EEF1E1 (Eukaryotic translation elongation factor 1 epsilon 1) in Gallus gallus

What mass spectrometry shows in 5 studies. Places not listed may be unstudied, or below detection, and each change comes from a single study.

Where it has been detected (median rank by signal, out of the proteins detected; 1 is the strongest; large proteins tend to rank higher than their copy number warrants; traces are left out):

• embryonic fibroblasts; rank 880 of 2300 (1 study)
• DT40 cells; rank 1400 of 5100 (2 studies)
• liver; rank 3300 of 5300 (1 study)
• brain; rank 3700 of 6300 (1 study)